mcsB (Protein-arginine kinase), Staphylococcus aureus

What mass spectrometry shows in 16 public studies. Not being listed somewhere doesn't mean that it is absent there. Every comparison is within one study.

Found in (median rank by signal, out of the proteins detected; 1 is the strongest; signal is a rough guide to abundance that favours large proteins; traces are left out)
* cultured cells | no. 720 of 1500 (14 studies, middle half 640 to 870)

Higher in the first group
* crizotinib (0.5x MIC, 1 h) vs untreated [S. aureus Newman cultured in TSB]: 1.5× (n=3)
* A549 cell infection environment vs TSB medium [ciprofloxacin-resistant Staphylococcus aureus (strain NCTC 8325 background)]: 1.5× (n=3)
* 6 µM L15 (5 h) vs DMSO [Staphylococcus aureus USA300 Lac (JE2) cells]: 9.6× (n=4)
* 16 h vs 3 h of growth [cells of Staphylococcus aureus USA300 LAC grown in TSB]: 1.5× (n=4)
* growth in milk vs growth on BHI [Staphylococcus aureus JE2 (MRSA) cultures grown on agar]: 1.8× (n=5)
* growth in milk vs growth on bovine serum [Staphylococcus aureus JE2 (MRSA) cultures grown on agar]: 1.6× (n=5)

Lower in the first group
* stp deletion vs wild type [Staphylococcus aureus cultures exposed to acidic DMEM]: 1.6× (n=4)
* ciprofloxacin-resistant vs ciprofloxacin-sensitive strain, both in TSB medium [ciprofloxacin-resistant Staphylococcus aureus (strain NCTC 8325 background) vs ciprofloxacin-sensitive Staphylococcus aureus (strain NCTC 8325 background)]: 2.3× (n=3)

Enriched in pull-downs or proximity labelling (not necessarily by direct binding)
* probe Cl-PM-P1 10 µM vs DMSO [probe-labelled Staphylococcus aureus USA300 cells, avidin pull-down]: 3.4× (n=4)